Pseudomonas aeruginosa PA3520 (HMA domain-containing protein)

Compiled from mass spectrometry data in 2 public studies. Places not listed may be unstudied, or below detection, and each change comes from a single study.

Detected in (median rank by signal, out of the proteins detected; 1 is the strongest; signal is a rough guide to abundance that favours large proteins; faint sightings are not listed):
cultured cells	rank 2300 of 3500 (2 studies, 1800 to 2700)

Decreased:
Pseudomonas aeruginosa cultured in LB medium to early stationary phase; oxaborole-resistant mutant 5 vs wild type: 3.6× (n=4)
Pseudomonas aeruginosa cultured in LB medium to early stationary phase; oxaborole-resistant mutant 7 vs wild type: 2.8× (n=4)
Pseudomonas aeruginosa cultured in LB medium to early stationary phase; oxaborole-resistant mutant 11 vs wild type: quantified only in Wild type (n=4)